## rps1902, Small ribosomal subunit protein eS19B, Schizosaccharomyces pombe

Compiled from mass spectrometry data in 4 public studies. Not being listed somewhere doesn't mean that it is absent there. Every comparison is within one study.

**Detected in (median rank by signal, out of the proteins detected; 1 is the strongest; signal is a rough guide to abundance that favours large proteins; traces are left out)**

cultured cells	rank 520 of 2400 (3 studies, 110 to 1200)

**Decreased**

fission yeast p41-nmt1:slp1 cells grown in EMM; thiamine (4 h, slp1 repression) vs 0 h: 1.5-fold (n=4)
Schizosaccharomyces pombe whole-cell lysates; phosphate-free medium for 4 h vs before starvation: 1.6-fold
Schizosaccharomyces pombe whole-cell lysates; phosphate-free medium for 8 h vs before starvation: 2.8-fold
Schizosaccharomyces pombe whole-cell lysates; phosphate-free medium for 12 h vs before starvation: 3.5-fold
Schizosaccharomyces pombe whole-cell lysates; phosphate-free medium for 24 h vs before starvation: 4.7-fold